# Proteome of adherent primary high-grade serous ovarian cancer cells from human ascites (rows 1–345 of 6570)

Tumour cells were isolated from the peritoneal ascites of women with untreated high-grade serous ovarian carcinoma and grown as adherent two-dimensional cultures. These bulk cultures are the differentiated counterpart from which stem-cell-enriched spheres can be derived. Whole-cell lysates were analysed by label-free data-independent mass spectrometry.

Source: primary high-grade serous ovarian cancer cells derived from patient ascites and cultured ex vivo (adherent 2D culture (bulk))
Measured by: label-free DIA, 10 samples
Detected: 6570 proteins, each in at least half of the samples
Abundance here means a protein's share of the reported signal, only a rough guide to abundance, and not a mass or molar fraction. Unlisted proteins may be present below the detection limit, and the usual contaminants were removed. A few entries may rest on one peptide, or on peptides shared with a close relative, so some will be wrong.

| Rank | Gene | Protein name | Abundance (%) |
| --- | --- | --- | --- |
| 1 | ACTB | Actin, cytoplasmic 1 | 3.2 |
| 2 | KRT8 | Keratin, type II cytoskeletal 8 | 1.6 |
| 3 | KRT19 | Keratin, type I cytoskeletal 19 | 1.6 |
| 4 | VIM | Vimentin | 1.4 |
| 5 | KRT7 | Keratin, type II cytoskeletal 7 | 1.2 |
| 6 | GAPDH | Glyceraldehyde-3-phosphate dehydrogenase | 1.2 |
| 7 | PKM | Pyruvate kinase PKM | 1.1 |
| 8 | TUBA1B | Tubulin alpha-1B chain | 0.97 |
| 9 | H4C1 | Histone H4 | 0.92 |
| 10 | H2BC20P/H2BC19P | Putative histone H2B type 2-C | 0.91 |
| 11 | ANXA2 | Annexin A2 | 0.85 |
| 12 | TUBB4B | Tubulin beta-4B chain | 0.85 |
| 13 | H2BC17/H2BC3/H2BC21 | Histone H2B type 1-O | 0.75 |
| 14 | KRT18 | Keratin, type I cytoskeletal 18 | 0.73 |
| 15 | HSP90AB1 | Heat shock protein HSP 90-beta | 0.69 |
| 16 | ACTG1 | Actin, cytoplasmic 2 | 0.66 |
| 17 | HSPA8 | Heat shock cognate 71 kDa protein | 0.64 |
| 18 | LDHA | L-lactate dehydrogenase A chain | 0.63 |
| 19 | RPS27A | Ubiquitin-ribosomal protein eS31 fusion protein | 0.62 |
| 20 | P4HB | Protein disulfide-isomerase | 0.58 |
| 21 | LGALS1 | Galectin-1 | 0.57 |
| 22 | EEF1A1 | Elongation factor 1-alpha 1 | 0.56 |
| 23 | H2AC25 | Histone H2A type 3 | 0.52 |
| 24 | TUBB | Tubulin beta chain | 0.51 |
| 25 | ACTA2 | Actin, aortic smooth muscle | 0.47 |
| 26 | PRDX1 | Peroxiredoxin-1 | 0.46 |
| 27 | SERPINH1 | Serpin H1 | 0.45 |
| 28 | PGK1 | Phosphoglycerate kinase 1 | 0.43 |
| 29 | ALDOA | Fructose-bisphosphate aldolase A | 0.43 |
| 30 | ANXA1 | Annexin A1 | 0.4 |
| 31 | MIF | Macrophage migration inhibitory factor | 0.39 |
| 32 | YWHAB | 14-3-3 protein beta/alpha | 0.39 |
| 33 | ATP5F1B | ATP synthase F(1) complex subunit beta, mitochondrial | 0.38 |
| 34 | RDX | Radixin | 0.38 |
| 35 | TPI1 | Triosephosphate isomerase | 0.38 |
| 36 | SOD2 | Superoxide dismutase [Mn], mitochondrial | 0.36 |
| 37 | H2BC12 | Histone H2B type 1-K | 0.34 |
| 38 | H1-4 | Histone H1.4 | 0.33 |
| 39 | PPIA | Peptidyl-prolyl cis-trans isomerase A | 0.33 |
| 40 | PDIA3 | Protein disulfide-isomerase A3 | 0.32 |
| 41 | S100A10 | Protein S100-A10 | 0.31 |
| 42 | AHNAK2 | Protein AHNAK2 | 0.31 |
| 43 | MDH2 | Malate dehydrogenase, mitochondrial | 0.31 |
| 44 | EEF2 | Elongation factor 2 | 0.31 |
| 45 | PGAM1 | Phosphoglycerate mutase 1 | 0.3 |
| 46 | RPS16 | Small ribosomal subunit protein uS9 | 0.3 |
| 47 | PFN1 | Profilin-1 | 0.29 |
| 48 | ANXA5 | Annexin A5 | 0.29 |
| 49 | PDIA6 | Protein disulfide-isomerase A6 | 0.29 |
| 50 | AHNAK | Neuroblast differentiation-associated protein AHNAK | 0.29 |
| 51 | HSPA5 | Endoplasmic reticulum chaperone BiP | 0.29 |
| 52 | TPM4 | Tropomyosin alpha-4 chain | 0.28 |
| 53 | TPM3 | Tropomyosin alpha-3 chain | 0.28 |
| 54 | RPS18 | Small ribosomal subunit protein uS13 | 0.28 |
| 55 | CALM1/CALM2/CALM3 | Calmodulin-1 | 0.28 |
| 56 | CALR | Calreticulin | 0.28 |
| 57 | HNRNPA2B1 | Heterogeneous nuclear ribonucleoproteins A2/B1 | 0.27 |
| 58 | ATP5F1A | ATP synthase F(1) complex subunit alpha, mitochondrial | 0.26 |
| 59 | MYH9 | Myosin-9 | 0.25 |
| 60 | HSPE1 | 10 kDa heat shock protein, mitochondrial | 0.25 |
| 61 | CLTC | Clathrin heavy chain 1 | 0.25 |
| 62 | RPL27A | Large ribosomal subunit protein uL15 | 0.25 |
| 63 | PPIB | Peptidyl-prolyl cis-trans isomerase B | 0.24 |
| 64 | CTSD | Cathepsin D | 0.24 |
| 65 | TMSB4X | Thymosin beta-4 | 0.24 |
| 66 | EEF1G | Elongation factor 1-gamma | 0.24 |
| 67 | PRDX3 | Thioredoxin-dependent peroxide reductase, mitochondrial | 0.24 |
| 68 | YWHAZ | 14-3-3 protein zeta/delta | 0.23 |
| 69 | RPLP1 | Large ribosomal subunit protein P1 | 0.23 |
| 70 | TXNDC5 | Thioredoxin domain-containing protein 5 | 0.23 |
| 71 | RPLP0 | Large ribosomal subunit protein uL10 | 0.21 |
| 72 | RAB1B | Ras-related protein Rab-1B | 0.21 |
| 73 | S100A6 | Protein S100-A6 | 0.2 |
| 74 | RPL6 | Large ribosomal subunit protein eL6 | 0.2 |
| 75 | RPLP2 | Large ribosomal subunit protein P2 | 0.2 |
| 76 | H1-5 | Histone H1.5 | 0.2 |
| 77 | RPS3 | Small ribosomal subunit protein uS3 | 0.2 |
| 78 | FLNB | Filamin-B | 0.19 |
| 79 | EZR | Ezrin | 0.19 |
| 80 | HNRNPC | Heterogeneous nuclear ribonucleoproteins C1/C2 | 0.19 |
| 81 | CAPZA1 | F-actin-capping protein subunit alpha-1 | 0.19 |
| 82 | GSTO1 | Glutathione S-transferase omega-1 | 0.19 |
| 83 | CALU | Calumenin | 0.19 |
| 84 | SLC25A5 | ADP/ATP translocase 2 | 0.19 |
| 85 | RPL7 | Large ribosomal subunit protein uL30 | 0.18 |
| 86 | FLNA | Filamin-A | 0.18 |
| 87 | HSP90B1 | Endoplasmin | 0.18 |
| 88 | HNRNPK | Heterogeneous nuclear ribonucleoprotein K | 0.18 |
| 89 | RPS7 | Small ribosomal subunit protein eS7 | 0.18 |
| 90 | CTSB | Cathepsin B | 0.18 |
| 91 | RPS25 | Small ribosomal subunit protein eS25 | 0.18 |
| 92 | VDAC2 | Non-selective voltage-gated ion channel VDAC2 | 0.18 |
| 93 | HSPA9 | Stress-70 protein, mitochondrial | 0.17 |
| 94 | TMSB10 | Thymosin beta-10 | 0.17 |
| 95 | HSPD1 | 60 kDa heat shock protein, mitochondrial | 0.17 |
| 96 | EIF4A2 | Eukaryotic initiation factor 4A-II | 0.17 |
| 97 | WDR1 | WD repeat-containing protein 1 | 0.16 |
| 98 | HNRNPD | Heterogeneous nuclear ribonucleoprotein D0 | 0.16 |
| 99 | H3C1 | Histone H3.1 | 0.16 |
| 100 | HSPB1 | Heat shock protein beta-1 | 0.16 |
| 101 | TKT | Transketolase | 0.16 |
| 102 | LDHB | L-lactate dehydrogenase B chain | 0.16 |
| 103 | ENO1 | Alpha-enolase | 0.16 |
| 104 | CSPG4 | Chondroitin sulfate proteoglycan 4 | 0.15 |
| 105 | MYL6B | Myosin light chain 6B | 0.15 |
| 106 | NME2 | Nucleoside diphosphate kinase B | 0.15 |
| 107 | RAN | GTP-binding nuclear protein Ran | 0.15 |
| 108 | UCHL1 | Ubiquitin carboxyl-terminal hydrolase isozyme L1 | 0.15 |
| 109 | RPL22 | Large ribosomal subunit protein eL22 | 0.15 |
| 110 | PABPC1 | Polyadenylate-binding protein 1 | 0.15 |
| 111 | VDAC1 | Non-selective voltage-gated ion channel VDAC1 | 0.15 |
| 112 | KBTBD3 | Kelch repeat and BTB domain-containing protein 3 | 0.15 |
| 113 | VCP | Transitional endoplasmic reticulum ATPase | 0.15 |
| 114 | LRRC59 | Leucine-rich repeat-containing protein 59 | 0.15 |
| 115 | MYL6 | Myosin light polypeptide 6 | 0.15 |
| 116 | RAB7A | Ras-related protein Rab-7a | 0.15 |
| 117 | HNRNPA1 | Heterogeneous nuclear ribonucleoprotein A1 | 0.14 |
| 118 | MDH1 | Malate dehydrogenase, cytoplasmic | 0.14 |
| 119 | LMNA | Prelamin-A/C | 0.14 |
| 120 | PCBP1 | Poly(rC)-binding protein 1 | 0.14 |
| 121 | CAP1 | Adenylyl cyclase-associated protein 1 | 0.14 |
| 122 | DSTN | Destrin | 0.14 |
| 123 | CKAP4 | Cytoskeleton-associated protein 4 | 0.14 |
| 124 | HSPA1A/HSPA1B | Heat shock 70 kDa protein 1A | 0.14 |
| 125 | RPS13 | Small ribosomal subunit protein uS15 | 0.14 |
| 126 | FLNC | Filamin-C | 0.14 |
| 127 | PTGIS | Prostacyclin synthase | 0.14 |
| 128 | GSTP1 | Glutathione S-transferase P | 0.13 |
| 129 | RPS2 | Small ribosomal subunit protein uS5 | 0.13 |
| 130 | TXN | Thioredoxin | 0.13 |
| 131 | EIF5A | Eukaryotic translation initiation factor 5A-1 | 0.13 |
| 132 | PCBP2 | Poly(rC)-binding protein 2 | 0.13 |
| 133 | PLEC | Plectin | 0.12 |
| 134 | CCT6B | T-complex protein 1 subunit zeta-2 | 0.12 |
| 135 | RPL26 | Large ribosomal subunit protein uL24 | 0.12 |
| 136 | HSP90AA1 | Heat shock protein HSP 90-alpha | 0.12 |
| 137 | NAMPT | Nicotinamide phosphoribosyltransferase | 0.12 |
| 138 | RPS4X | Small ribosomal subunit protein eS4, X isoform | 0.12 |
| 139 | ERP29 | Endoplasmic reticulum resident protein 29 | 0.12 |
| 140 | FTH1 | Ferritin heavy chain | 0.12 |
| 141 | NNMT | Nicotinamide N-methyltransferase | 0.12 |
| 142 | RPS10 | Small ribosomal subunit protein eS10 | 0.11 |
| 143 | SRSF3 | Serine/arginine-rich splicing factor 3 | 0.11 |
| 144 | RCN1 | Reticulocalbin-1 | 0.11 |
| 145 | S100A11 | Protein S100-A11 | 0.11 |
| 146 | RPL11 | Large ribosomal subunit protein uL5 | 0.11 |
| 147 | RPS19 | Small ribosomal subunit protein eS19 | 0.11 |
| 148 | RPL7A | Large ribosomal subunit protein eL8 | 0.11 |
| 149 | CS | Citrate synthase, mitochondrial | 0.11 |
| 150 | FAU | Ubiquitin-like FUBI-ribosomal protein eS30 fusion protein | 0.11 |
| 151 | MYL12B | Myosin regulatory light chain 12B | 0.11 |
| 152 | SND1 | Staphylococcal nuclease domain-containing protein 1 | 0.11 |
| 153 | PHB1 | Prohibitin 1 | 0.11 |
| 154 | CFL2 | Cofilin-2 | 0.11 |
| 155 | PRDX6 | Peroxiredoxin-6 | 0.11 |
| 156 | EEF1D | Elongation factor 1-delta | 0.11 |
| 157 | CANX | Calnexin | 0.11 |
| 158 | NPM1 | Nucleophosmin | 0.11 |
| 159 | DDX5 | Probable ATP-dependent RNA helicase DDX5 | 0.1 |
| 160 | IQGAP1 | Ras GTPase-activating-like protein IQGAP1 | 0.1 |
| 161 | RPL12 | Large ribosomal subunit protein uL11 | 0.1 |
| 162 | RPSA | Small ribosomal subunit protein uS2 | 0.1 |
| 163 | PLOD2 | Procollagen-lysine,2-oxoglutarate 5-dioxygenase 2 | 0.1 |
| 164 | FKBP10 | Peptidyl-prolyl cis-trans isomerase FKBP10 | 0.1 |
| 165 | PRDX5 | Peroxiredoxin-5, mitochondrial | 0.099 |
| 166 | VAPA | Vesicle-associated membrane protein-associated protein A | 0.099 |
| 167 | RPS12 | Small ribosomal subunit protein eS12 | 0.098 |
| 168 | TLN1 | Talin-1 | 0.098 |
| 169 | PRDX2 | Peroxiredoxin-2 | 0.097 |
| 170 | GANAB | Neutral alpha-glucosidase AB | 0.097 |
| 171 | RPL13A | Large ribosomal subunit protein uL13 | 0.096 |
| 172 | RPS24 | Small ribosomal subunit protein eS24 | 0.095 |
| 173 | DPYSL2 | Dihydropyrimidinase-related protein 2 | 0.094 |
| 174 | CALD1 | Caldesmon | 0.094 |
| 175 | PHB2 | Prohibitin-2 | 0.094 |
| 176 | HNRNPM | Heterogeneous nuclear ribonucleoprotein M | 0.093 |
| 177 | MAP4 | Microtubule-associated protein 4 | 0.093 |
| 178 | ACLY | ATP-citrate synthase | 0.092 |
| 179 | ATP5PO | ATP synthase peripheral stalk subunit OSCP, mitochondrial | 0.091 |
| 180 | CCT3 | T-complex protein 1 subunit gamma | 0.09 |
| 181 | RPS14 | Small ribosomal subunit protein uS11 | 0.09 |
| 182 | RPS6 | Small ribosomal subunit protein eS6 | 0.089 |
| 183 | RPS9 | Small ribosomal subunit protein uS4 | 0.089 |
| 184 | RPL14 | Large ribosomal subunit protein eL14 | 0.089 |
| 185 | RPS8 | Small ribosomal subunit protein eS8 | 0.089 |
| 186 | RPS3A | Small ribosomal subunit protein eS1 | 0.089 |
| 187 | EIF4A1 | Eukaryotic initiation factor 4A-I | 0.087 |
| 188 | HADHB | Trifunctional enzyme subunit beta, mitochondrial | 0.087 |
| 189 | CALB2 | Calretinin | 0.086 |
| 190 | RPL31 | Large ribosomal subunit protein eL31 | 0.086 |
| 191 | RPN1 | Dolichyl-diphosphooligosaccharide--protein glycosyltransferase subunit 1 | 0.085 |
| 192 | RPL24 | Large ribosomal subunit protein eL24 | 0.085 |
| 193 | YWHAE | 14-3-3 protein epsilon | 0.085 |
| 194 | RPL4 | Large ribosomal subunit protein uL4 | 0.084 |
| 195 | CBLN4 | Cerebellin-4 | 0.083 |
| 196 | NCL | Nucleolin | 0.082 |
| 197 | YWHAQ | 14-3-3 protein theta | 0.082 |
| 198 | HNRNPU | Heterogeneous nuclear ribonucleoprotein U | 0.081 |
| 199 | RPL35 | Large ribosomal subunit protein uL29 | 0.08 |
| 200 | RPS5 | Small ribosomal subunit protein uS7 | 0.08 |
| 201 | SPTAN1 | Spectrin alpha chain, non-erythrocytic 1 | 0.078 |
| 202 | RPS28 | Small ribosomal subunit protein eS28 | 0.078 |
| 203 | PGRMC1 | Membrane-associated progesterone receptor component 1 | 0.077 |
| 204 | DYNC1H1 | Cytoplasmic dynein 1 heavy chain 1 | 0.076 |
| 205 | HNRNPDL | Heterogeneous nuclear ribonucleoprotein D-like | 0.076 |
| 206 | GPI | Glucose-6-phosphate isomerase | 0.075 |
| 207 | COPA | Coatomer subunit alpha | 0.074 |
| 208 | DDX39A | ATP-dependent RNA helicase DDX39A | 0.074 |
| 209 | UBA1 | Ubiquitin-like modifier-activating enzyme 1 | 0.074 |
| 210 | TUFM | Elongation factor Tu, mitochondrial | 0.073 |
| 211 | DDOST | Dolichyl-diphosphooligosaccharide--protein glycosyltransferase 48 kDa subunit | 0.073 |
| 212 | TGM2 | Protein-glutamine gamma-glutamyltransferase 2 | 0.073 |
| 213 | RPL9 | Large ribosomal subunit protein uL6 | 0.073 |
| 214 | PDIA4 | Protein disulfide-isomerase A4 | 0.073 |
| 215 | ADAM7 | Disintegrin and metalloproteinase domain-containing protein 7 | 0.072 |
| 216 | IDH1 | Isocitrate dehydrogenase [NADP] cytoplasmic | 0.072 |
| 217 | RACK1 | Small ribosomal subunit protein RACK1 | 0.072 |
| 218 | ACTN1 | Alpha-actinin-1 | 0.071 |
| 219 | RPL27 | Large ribosomal subunit protein eL27 | 0.071 |
| 220 | MACROH2A1 | Core histone macro-H2A.1 | 0.07 |
| 221 | CCT6A | T-complex protein 1 subunit zeta | 0.07 |
| 222 | EEF1B2 | Elongation factor 1-beta | 0.07 |
| 223 | PARK7 | Parkinson disease protein 7 | 0.07 |
| 224 | ANXA6 | Annexin A6 | 0.069 |
| 225 | CLIC4 | Chloride intracellular channel protein 4 | 0.069 |
| 226 | YWHAG | 14-3-3 protein gamma | 0.069 |
| 227 | TUBA3C/TUBA3D | Tubulin alpha-3C chain | 0.068 |
| 228 | RPL38 | Large ribosomal subunit protein eL38 | 0.068 |
| 229 | PRKCSH | Glucosidase 2 subunit beta | 0.068 |
| 230 | ITGB1 | Integrin beta-1 | 0.068 |
| 231 | TUBB6 | Tubulin beta-6 chain | 0.068 |
| 232 | ARHGDIA | Rho GDP-dissociation inhibitor 1 | 0.068 |
| 233 | TUBB4A | Tubulin beta-4A chain | 0.068 |
| 234 | LAMP1 | Lysosome-associated membrane glycoprotein 1 | 0.067 |
| 235 | SAR1A | Small COPII coat GTPase SAR1A | 0.067 |
| 236 | PPA1 | Inorganic pyrophosphatase | 0.066 |
| 237 | RPL18A | Large ribosomal subunit protein eL20 | 0.066 |
| 238 | GPX1 | Glutathione peroxidase 1 | 0.065 |
| 239 | CCT2 | T-complex protein 1 subunit beta | 0.065 |
| 240 | ACTR2 | Actin-related protein 2 | 0.065 |
| 241 | ARF4 | ADP-ribosylation factor 4 | 0.065 |
| 242 | MSN | Moesin | 0.065 |
| 243 | HNRNPH1 | Heterogeneous nuclear ribonucleoprotein H | 0.064 |
| 244 | RAB33B | Ras-related protein Rab-33B | 0.063 |
| 245 | CLTCL1 | Clathrin heavy chain 2 | 0.062 |
| 246 | RPL39/RPL39P5 | Large ribosomal subunit protein eL39 | 0.062 |
| 247 | CYB5R3 | NADH-cytochrome b5 reductase 3 | 0.062 |
| 248 | RPL18 | Large ribosomal subunit protein eL18 | 0.062 |
| 249 | HADHA | Trifunctional enzyme subunit alpha, mitochondrial | 0.062 |
| 250 | RAB5C | Ras-related protein Rab-5C | 0.061 |
| 251 | RPL5 | Large ribosomal subunit protein uL18 | 0.061 |
| 252 | SOD1 | Superoxide dismutase [Cu-Zn] | 0.061 |
| 253 | GDI2 | Rab GDP dissociation inhibitor beta | 0.061 |
| 254 | RAB11A | Ras-related protein Rab-11A | 0.06 |
| 255 | CSTB | Cystatin-B | 0.06 |
| 256 | HNRNPUL2 | Heterogeneous nuclear ribonucleoprotein U-like protein 2 | 0.06 |
| 257 | TXNRD1 | Thioredoxin reductase 1, cytoplasmic | 0.06 |
| 258 | HYOU1 | Hypoxia up-regulated protein 1 | 0.06 |
| 259 | CAPZB | F-actin-capping protein subunit beta | 0.06 |
| 260 | RPS15A | Small ribosomal subunit protein uS8 | 0.059 |
| 261 | ANXA3 | Annexin A3 | 0.059 |
| 262 | FSCN1 | Fascin | 0.059 |
| 263 | RPL19 | Large ribosomal subunit protein eL19 | 0.059 |
| 264 | PGD | 6-phosphogluconate dehydrogenase, decarboxylating | 0.059 |
| 265 | PRDX4 | Peroxiredoxin-4 | 0.059 |
| 266 | CAPNS1 | Calpain small subunit 1 | 0.059 |
| 267 | COL3A1 | Collagen alpha-1(III) chain | 0.057 |
| 268 | MYDGF | Myeloid-derived growth factor | 0.057 |
| 269 | HEXB | Beta-hexosaminidase subunit beta | 0.057 |
| 270 | RNH1 | Ribonuclease inhibitor | 0.056 |
| 271 | CBR1 | Carbonyl reductase [NADPH] 1 | 0.056 |
| 272 | SMARCD2 | SWI/SNF-related matrix-associated actin-dependent regulator of chromatin subfamily D member 2 | 0.056 |
| 273 | DECR1 | 2,4-dienoyl-CoA reductase [(3E)-enoyl-CoA-producing], mitochondrial | 0.055 |
| 274 | RPL17 | Large ribosomal subunit protein uL22 | 0.055 |
| 275 | TPD52L2 | Tumor protein D54 | 0.055 |
| 276 | MVP | Major vault protein | 0.055 |
| 277 | ATP1A1 | Sodium/potassium-transporting ATPase subunit alpha-1 | 0.054 |
| 278 | GOT2 | Aspartate aminotransferase, mitochondrial | 0.054 |
| 279 | DPYSL3 | Dihydropyrimidinase-related protein 3 | 0.054 |
| 280 | GNAI1 | Guanine nucleotide-binding protein G(i) subunit alpha-1 | 0.054 |
| 281 | FTL | Ferritin light chain | 0.054 |
| 282 | RPL30 | Large ribosomal subunit protein eL30 | 0.054 |
| 283 | PSMD4 | 26S proteasome non-ATPase regulatory subunit 4 | 0.054 |
| 284 | NAXE | NAD(P)H-hydrate epimerase | 0.053 |
| 285 | COLGALT1 | Procollagen galactosyltransferase 1 | 0.053 |
| 286 | SEC22B | Vesicle-trafficking protein SEC22b | 0.053 |
| 287 | CORO1C | Coronin-1C | 0.052 |
| 288 | VAT1 | Synaptic vesicle membrane protein VAT-1 homolog | 0.052 |
| 289 | ARPC3 | Actin-related protein 2/3 complex subunit 3 | 0.052 |
| 290 | APMAP | Adipocyte plasma membrane-associated protein | 0.052 |
| 291 | EIF4G1 | Eukaryotic translation initiation factor 4 gamma 1 | 0.051 |
| 292 | RALYL | RNA-binding Raly-like protein | 0.051 |
| 293 | RPL15 | Large ribosomal subunit protein eL15 | 0.051 |
| 294 | RPL3 | Large ribosomal subunit protein uL3 | 0.051 |
| 295 | NAP1L1 | Nucleosome assembly protein 1-like 1 | 0.051 |
| 296 | SFPQ | Splicing factor, proline- and glutamine-rich | 0.05 |
| 297 | DDX3X | ATP-dependent RNA helicase DDX3X | 0.05 |
| 298 | ARPC4 | Actin-related protein 2/3 complex subunit 4 | 0.05 |
| 299 | ILF2 | Interleukin enhancer-binding factor 2 | 0.05 |
| 300 | STIP1 | Stress-induced-phosphoprotein 1 | 0.049 |
| 301 | GNG12 | Guanine nucleotide-binding protein G(I)/G(S)/G(O) subunit gamma-12 | 0.049 |
| 302 | H1-2 | Histone H1.2 | 0.049 |
| 303 | ATP5PD | ATP synthase peripheral stalk subunit d, mitochondrial | 0.049 |
| 304 | FKBP9 | Peptidyl-prolyl cis-trans isomerase FKBP9 | 0.048 |
| 305 | UBE2N | Ubiquitin-conjugating enzyme E2 N | 0.048 |
| 306 | ACTR3 | Actin-related protein 3 | 0.048 |
| 307 | SSR1 | Translocon-associated protein subunit alpha | 0.048 |
| 308 | TCP1 | T-complex protein 1 subunit alpha | 0.048 |
| 309 | PTBP1 | Polypyrimidine tract-binding protein 1 | 0.048 |
| 310 | ALDH1A3 | Retinaldehyde dehydrogenase 3 | 0.048 |
| 311 | ARCN1 | Coatomer subunit delta | 0.048 |
| 312 | NACA | Nascent polypeptide-associated complex subunit alpha, muscle-specific form | 0.048 |
| 313 | PEBP1 | Phosphatidylethanolamine-binding protein 1 | 0.048 |
| 314 | SERPINB2 | Plasminogen activator inhibitor 2 | 0.048 |
| 315 | TPM2 | Tropomyosin beta chain | 0.048 |
| 316 | ALDOC | Fructose-bisphosphate aldolase C | 0.048 |
| 317 | DSP | Desmoplakin | 0.047 |
| 318 | CAVIN1 | Caveolae-associated protein 1 | 0.047 |
| 319 | TALDO1 | Transaldolase | 0.047 |
| 320 | PSMA1 | Proteasome subunit alpha type-1 | 0.047 |
| 321 | AHCY | Adenosylhomocysteinase | 0.047 |
| 322 | AKR1B1 | Aldo-keto reductase family 1 member B1 | 0.047 |
| 323 | TUBB2A | Tubulin beta-2A chain | 0.046 |
| 324 | LXN | Latexin | 0.046 |
| 325 | PSME1 | Proteasome activator complex subunit 1 | 0.046 |
| 326 | CLIC1 | Chloride intracellular channel protein 1 | 0.046 |
| 327 | RPN2 | Dolichyl-diphosphooligosaccharide--protein glycosyltransferase subunit 2 | 0.046 |
| 328 | ATP5MG | ATP synthase F(0) complex subunit g, mitochondrial | 0.046 |
| 329 | EIF4H | Eukaryotic translation initiation factor 4H | 0.046 |
| 330 | CDC42 | Cell division control protein 42 homolog | 0.046 |
| 331 | SEC31A | Protein transport protein Sec31A | 0.046 |
| 332 | PGRMC2 | Membrane-associated progesterone receptor component 2 | 0.046 |
| 333 | PPP2R1A | Serine/threonine-protein phosphatase 2A 65 kDa regulatory subunit A alpha isoform | 0.046 |
| 334 | HSD17B12 | Very-long-chain 3-oxoacyl-CoA reductase | 0.046 |
| 335 | SH3BGRL3 | SH3 domain-binding glutamic acid-rich-like protein 3 | 0.045 |
| 336 | RAP1B | Ras-related protein Rap-1b | 0.045 |
| 337 | PTBP2 | Polypyrimidine tract-binding protein 2 | 0.045 |
| 338 | RPL13 | Large ribosomal subunit protein eL13 | 0.045 |
| 339 | SCP2 | Sterol carrier protein 2 | 0.044 |
| 340 | YBX1 | Y-box-binding protein 1 | 0.044 |
| 341 | ANXA11 | Annexin A11 | 0.044 |
| 342 | VCL | Vinculin | 0.044 |
| 343 | G6PD | Glucose-6-phosphate 1-dehydrogenase | 0.044 |
| 344 | ATL3 | Atlastin-3 | 0.044 |
| 345 | ST13 | Hsc70-interacting protein | 0.044 |

The epithelial keratins 8, 18, 19 and 7 rank near the top alongside actin, consistent with carcinoma cells. Vimentin and smooth muscle actin are also abundant, which fits the partly mesenchymal character often seen in cultured ascites-derived ovarian cancer cells.